Myopalladin (MYPN) in Homo sapiens [Q86TC9]

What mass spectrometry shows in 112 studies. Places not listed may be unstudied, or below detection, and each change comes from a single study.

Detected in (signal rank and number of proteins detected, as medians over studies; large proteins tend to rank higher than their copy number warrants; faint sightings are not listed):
• appendix: #280 of 2000 (1 study)
• right atrium: #620 of 5200 (2 studies, 390 to 840)
• skeletal muscle fibers: #460 of 2200 (7 studies, 380 to 770)
• interventricular septum: #760 of 5400 (1 study)
• hCMEC/D3 cells: #620 of 3200 (1 study)
• seminal vesicle: #470 of 1800 (1 study)
• left atrium: #820 of 5300 (1 study)
• type 2 skeletal muscle fibers: #500 of 1900 (1 study)
• fibroblasts (Homo sapiens with Murine respirovirus): #980 of 7300 (1 study)
• left ventricle: #840 of 5000 (5 studies, 150 to 1500)
• skeletal muscle: #560 of 2000 (16 studies, middle half 490 to 680)
• right ventricle myocardium: #670 of 2600 (1 study)
• type 1 skeletal muscle fibers: #580 of 1900 (1 study)
• soleus muscle: #930 of 4700 (2 studies, 570 to 1300)
• BT12 cells: #700 of 2400 (1 study)
• heart left ventricle: #800 of 3100 (5 studies, 420 to 1400)
• anus: #740 of 2600 (1 study)
• BJ-5ta cells: #1300 of 6400 (1 study)
• HFFF-TERT fibroblasts (Homo sapiens with Vaccinia virus): #1400 of 6900 (2 studies, 1300 to 1500)
• myocardium: #940 of 2800 (1 study)
• HFFF-TERT fibroblasts: #1500 of 6900 (2 studies, 1400 to 1600)
• muscle-tendon tissue: #1100 of 3000 (1 study)
• left ventricle myocardium: #1000 of 2700 (2 studies, 1000 to 1100)
• heart: #1200 of 3500 (4 studies, 770 to 1500)
• H4 neuroglioma cells: #1300 of 3500 (1 study)
• HFFF2 cells: #1800 of 6700 (1 study)
• prostate: #1200 of 2500 (1 study)
• adrenal gland: #1400 of 3600 (1 study)
• right atrial appendage: #1600 of 3900 (1 study)
• temporal lobe: #1600 of 3800 (1 study)
• ovary: #1300 of 2300 (1 study)
• left atrial appendage: #1400 of 2200 (1 study)
• MIA PaCa-2 cells: #2300 of 6100 (7 studies, 1300 to 3800)
• PANC-1 and stellate cell co-culture: #1500 of 2200 (1 study)
• PANC-1 cells: #2700 of 6200 (6 studies, 1300 to 6000)
• OVCAR-3 cells: #3200 of 8700 (2 studies, 2200 to 4300)
• midbrain organoids: #2800 of 6300 (1 study)
• RPE1 cells: #2300 of 4300 (2 studies, 1100 to 3600)
• SUM159PT cells: #2900 of 6800 (2 studies, 2900 to 3000)
• A1847 cells: #2400 of 4400 (1 study)
• NCI-H1568 cells: #3200 of 7200 (1 study)
• HFF-1 cells (Homo sapiens with Human betaherpesvirus 5): #2700 of 5100 (1 study)
• iPSC-derived cardiomyocytes: #2800 of 4600 (2 studies, 1800 to 3800)
• 1BR3-hTERT cells: #3600 of 7400 (1 study)
• SKOV3-IP1 cells: #3500 of 6300 (1 study)
• HFF-1 cells: #3700 of 7200 (2 studies, 2600 to 4800)
• HFFF-TERT fibroblasts (Homo sapiens with human cytomegalovirus): #3400 of 5800 (1 study)
• foreskin fibroblasts: #3800 of 7200 (1 study)
• NCI-H2030 cells: #3600 of 6200 (1 study)
• JHOC-5 cells: #3800 of 6900 (2 studies, 3500 to 4000)
• OECM-1 cells: #3700 of 6700 (1 study)
• SW620 cells: #3800 of 6800 (1 study)
• HFFF2 cells (Homo sapiens with Human betaherpesvirus 5): #3900 of 6800 (1 study)
• HFFF-TERT fibroblasts (Homo sapiens with Human betaherpesvirus 5): #3800 of 6200 (1 study)
• Huh7 cells: #4000 of 6200 (1 study)
• GAMG cells: #4500 of 7400 (1 study)
• Ewing sarcoma cells: #4600 of 7300 (1 study)
• cerebral organoids: #4200 of 6100 (1 study)
• IMR-90 cells: #4900 of 7500 (1 study)
• mesangial cells: #4700 of 6800 (1 study)
• SW1463 cells: #5400 of 8600 (1 study)
• hTERT RPE-1 cells: #5200 of 7800 (2 studies, 4900 to 5400)

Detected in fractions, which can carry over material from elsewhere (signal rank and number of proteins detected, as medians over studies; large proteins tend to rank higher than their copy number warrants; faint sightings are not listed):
• PANC-1 cells, cell surface: #99 of 1400 (1 study)
• fibroblasts, nucleus: #780 of 6600 (1 study)
• fibroblasts, nucleus (Homo sapiens with Murine respirovirus): #890 of 6600 (1 study)
• fibroblasts, cytosol: #1000 of 6100 (1 study)
• fibroblasts, organelles (Homo sapiens with Murine respirovirus): #1200 of 6700 (1 study)
• fibroblasts, cytosol (Homo sapiens with Murine respirovirus): #1200 of 5900 (1 study)
• fibroblasts, organelles: #1300 of 6700 (1 study)

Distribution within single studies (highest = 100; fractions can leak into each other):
• BT-549 cells 100, HCC1937 cells 39, HCC1954 cells 36, HCC1187 cells 31, down to HCC1569 cells 25
• HCC38 cells 100, SUM149PT cells 87, HCC1143 cells 65, MDA-MB-157 cells 59, down to CAL-51 cells 31
• MDA-MB-468 cells 100, BT-549 cells 90, HCC1937 cells 50, MDA-MB-231 cells 39, down to HCC2157 cells 24
• foreskin fibroblasts 100, embryoid bodies 26, embryonic stem cells 23
• NCI-H2030 cells 100, BLM cells 35, SK-MEL-147 cells 14, A431 cells 9, down to SK-MEL-2 cells 6
• MIA PaCa-2 cells 100, PANC-1 cells 35, SW1990 cells 1

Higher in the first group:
• p62 knockdown vs control shRNA — cultured human cancer cells carrying mutant p53 R273H — 1.5× (n=2)
• p53 and p62 double knockdown vs control shRNA — cultured human cancer cells carrying mutant p53 R273H — 1.5× (n=2)
• testosterone, follistatin and myokine cocktail combined vs untreated — human embryonic stem cell-derived skeletal muscle myotubes (GENEA016 line) differentiated in culture — 1.5× (n=3)
• follistatin vs untreated — human embryonic stem cell-derived skeletal muscle myotubes (GENEA016 line) differentiated in culture — 2× (n=3)
• day 60 vs day 5 of maturation, wild type — human iPSC-derived cardiomyocytes — 8.2× (n=3)
• day 60 vs day 5 of maturation, cTnC D65A mutant — human iPSC-derived cardiomyocytes — quantified only in D65A day 60 flat (n=3)
• differentiation day 2 (48 h) vs proliferating myoblasts (day -1) — immortalized human KM155C25 skeletal muscle satellite cells — 1.5× (n=3)
• differentiation day 3 (72 h) vs proliferating myoblasts (day -1) — immortalized human KM155C25 skeletal muscle satellite cells — 2× (n=3)
• differentiation day 4 (96 h) vs proliferating myoblasts (day -1) — immortalized human KM155C25 skeletal muscle satellite cells — 2.1× (n=3)
• IGF1 supplementation vs none, day 3 of differentiation — primary human myotubes differentiated in culture from skeletal muscle myoblasts in serum-free medium — 1.5× (n=4)
• IGF1 supplementation vs none, day 9 of differentiation — primary human myotubes differentiated in culture from skeletal muscle myoblasts in serum-free medium — 1.7× (n=4)
• day 10 vs day 1 of differentiation, with IGF1 — primary human myotubes differentiated in culture from skeletal muscle myoblasts in serum-free medium — 1.7× (n=4)
• wheldone (1 µM, 24 h) vs DMSO — human OV81.2 ovarian cancer cells — 1.6× (n=3)
• RMC-7977 (168 h) vs DMSO — human PANC-1 pancreatic cancer cells — 1.9× (n=3)
• sotorasib (3 days) vs DMSO — human pancreatic ductal adenocarcinoma cells — 1.5× (n=3)
• sotorasib (5 days) vs DMSO — human pancreatic ductal adenocarcinoma cells — 1.6× (n=3)
• palbociclib alone (enlarged) vs palbociclib plus Torin1 for 6 days — human RPE1 cells arrested in G1 with palbociclib — 2.7× (n=3)
• enlarged cells vs contact-inhibited cells, both in palbociclib for 6 days — human RPE1 cells arrested in G1 with palbociclib — 3.1× (n=3)
• differentiation for 10 days vs undifferentiated, wild type — human SH-SY5Y neuroblastoma cells — 3.2× (n=3)
• 500 nM decitabine vs untreated — human SKOV3-IP1 ovarian cancer cells — 4× (n=3)
• aging vs control — human WI-38 fibroblast cells — 1.9×

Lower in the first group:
• doxycycline-induced EWSR1-ERG knockdown vs untreated — human EW-3 Ewing sarcoma cells with doxycycline-inducible EWSR1-ERG shRNA — 2.8× (n=3)
• HCMV infection (72 h) vs mock, in ZAP knockout cells — human HFF-1 foreskin fibroblasts — 2.5× (n=4)
• RSL3 vs vehicle (DMSO) — human HT-1080 fibrosarcoma cells — 1.5× (n=3)
• replicative senescent vs proliferative — NP-40-insoluble fraction of human IMR90 lung fibroblasts — 1.6× (n=4)
• replicative senescent vs proliferative, both ATP-supplemented — NP-40-insoluble fraction of human IMR90 lung fibroblasts — 1.8× (n=4)
• serum starvation (0.01% FBS, 1 day) vs complete medium — proliferative early-passage human IMR90 lung fibroblasts — 5× (n=3)
• replicative senescent vs proliferative cells — human IMR90 lung fibroblasts — 1.5× (n=4)
• erdafitinib-resistant vs parental — human JMSU1 bladder cancer cells — 2.2× (n=3)

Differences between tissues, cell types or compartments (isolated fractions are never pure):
• fibroblasts vs iPSCs — Homo sapiens — 5.8× higher (n=3)
• foreskin fibroblasts vs HS980 embryonic stem cells — Homo sapiens — 4.2× higher (n=3)

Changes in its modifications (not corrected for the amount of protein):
• K234 ubiquitylation (GlyGly on lysine) (Q86TC9): atrial fibrillation vs sinus rhythm — left atrial appendage tissue of patients undergoing cardiac valve surgery — 1.8× higher (n=3)
• S101 phosphorylation (Q86TC9): copanlisib plus subasumstat (24 h) vs vehicle control (24 h) — human pancreatic ductal adenocarcinoma cells — 1.7× lower (n=3)
• S1047 phosphorylation (Q86TC9): vvDD-IL2 vaccinia virus infection vs mock — human PANC-1 pancreatic carcinoma cells — 1.5× higher (n=4)
• S131 phosphorylation (Q86TC9): vvDD-IL2 vaccinia virus infection vs mock — human PANC-1 pancreatic carcinoma cells — 1.6× lower (n=4)
• S644 phosphorylation (Q86TC9): advanced heart failure vs non-failing control — left ventricle myocardium of adult humans — 2.3× higher (n=8)
• S684 phosphorylation (Q86TC9): 10% serum (10 min) vs untreated — human MIA PaCa-2 cells — 1.5× higher (n=4)
• S684 phosphorylation (Q86TC9): 10% serum (10 min) vs untreated — human ML-1 cells — 2.4× higher (n=4)
• S867 phosphorylation (Q86TC9): vvDD-IL2 vaccinia virus infection vs mock — human PANC-1 pancreatic carcinoma cells — 1.4× lower (n=4)
• Y422 phosphorylation (Q86TC9): 10% serum (10 min) vs untreated — human cardiac myocytes (HCM) in culture — 6.2× lower (n=4)